**TOP1 – DNA topoisomerase I, Gallus gallus**

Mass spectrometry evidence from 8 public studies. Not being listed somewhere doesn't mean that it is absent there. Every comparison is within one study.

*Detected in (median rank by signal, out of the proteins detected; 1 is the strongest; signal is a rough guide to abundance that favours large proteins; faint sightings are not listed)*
• bursa of Fabricius (Gallus gallus with Reticuloendotheliosis virus)  rank 37 of 5600 (1 study)
• DT40 cells  rank 170 of 5100 (2 studies, 120 to 220)
• chondrogenic micromass culture  rank 270 of 5900 (1 study)
• midbrain  rank 880 of 5800 (1 study)
• liver  rank 1100 of 5300 (1 study)
• brain  rank 1900 of 6300 (1 study)

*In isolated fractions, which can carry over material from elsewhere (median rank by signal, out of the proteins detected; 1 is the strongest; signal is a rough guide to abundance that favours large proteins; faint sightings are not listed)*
• DT40 cells, chromatin  rank 77 of 4200 (1 study)

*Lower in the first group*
• day 15 vs day 1 of chondrogenic culture [chondrogenic micromass cultures from chicken embryonic limb bud chondroprogenitor cells]: 2× (n=3)

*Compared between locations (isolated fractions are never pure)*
• migrasomes (collagen) vs cell body [Gallus gallus embryo cells]: 1.4× lower (n=3)
• migrasomes (trypsin) vs cell body [Gallus gallus embryo cells]: 1.7× lower (n=2)